== UCHL1 N-terminal proteoform 1 versus full-length UCHL1: Virotrap interactomes in human HEK293T cells ==

UCHL1 is a deubiquitinating enzyme that is abundant in neurons and trims ubiquitin from small substrates. The canonical protein and a shorter N-terminal proteoform were each fused to the HIV-1 GAG protein and expressed in HEK293T cells. Their partners are packed into virus-like particles that bud into the medium, and these were captured through a FLAG-tagged VSV-G envelope protein to compare the two baits.

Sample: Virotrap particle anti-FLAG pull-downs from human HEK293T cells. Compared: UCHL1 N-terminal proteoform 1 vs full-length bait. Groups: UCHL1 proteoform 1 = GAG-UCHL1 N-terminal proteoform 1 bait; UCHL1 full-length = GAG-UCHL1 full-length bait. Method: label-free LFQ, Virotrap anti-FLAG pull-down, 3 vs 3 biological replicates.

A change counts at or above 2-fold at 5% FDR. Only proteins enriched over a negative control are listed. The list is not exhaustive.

Of 581 proteins tested, 14 were higher and 3 lower in “UCHL1 proteoform 1” than in “UCHL1 full-length”.

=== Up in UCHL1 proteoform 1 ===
Gene name	Description	Fold	Same direction in
PSMA2	Proteasome subunit alpha type-2	5x	3/3
VCP	Transitional endoplasmic reticulum ATPase	3.8x	3/3
RAD23B	UV excision repair protein RAD23 homolog B	3.5x	3/3
PSMA6	Proteasome subunit alpha type-6	3.4x	3/3
PSMB4	Proteasome subunit beta type-4	3.4x	3/3
UBXN1	UBX domain-containing protein 1	3.4x	3/3
PSMA7	Proteasome subunit alpha type-7	3.3x	3/3
PSMB7	Proteasome subunit beta type-7	3.1x	3/3
PSMA5	Proteasome subunit alpha type-5	3x	3/3
PSMB5	Proteasome subunit beta type-5	2.9x	3/3
PSMA1	Proteasome subunit alpha type-1	2.8x	3/3
PSMB3	Proteasome subunit beta type-3	2.3x	3/3
BAG5	BAG family molecular chaperone regulator 5	2.1x	3/3
SRSF1	Serine/arginine-rich splicing factor 1	2.1x	3/3

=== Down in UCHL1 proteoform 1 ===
Gene	Protein	Fold	Same direction in
HSPB1	Heat shock protein beta-1	2.5x	3/3
AURKB	Aurora kinase B	2.1x	3/3
DNAJB6	DnaJ homolog subfamily B member 6	2.1x	2/2

The proteoform gains 20S proteasome core subunits (PSMA and PSMB) together with VCP, RAD23B, UBXN1 and BAG5, a set linked to protein quality control. HSPB1, DNAJB6 and AURKB are lower. A second UCHL1 proteoform and a truncated spastin bait show a similar proteasome gain, so part of this may reflect handling of an altered or less stable bait rather than a UCHL1-specific partner.